== Os06g0210100 protein (Os06g0210100) in Oryza sativa ==

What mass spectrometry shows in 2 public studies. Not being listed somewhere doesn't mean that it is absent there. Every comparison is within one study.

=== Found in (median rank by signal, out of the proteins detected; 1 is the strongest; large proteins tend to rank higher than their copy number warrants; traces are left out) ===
shoot; #2700 of 4300 (1 study)
shoot (Oryza sativa with Rhizoctonia solani); #2800 of 4300 (1 study)
seedling; #2800 of 4200 (1 study)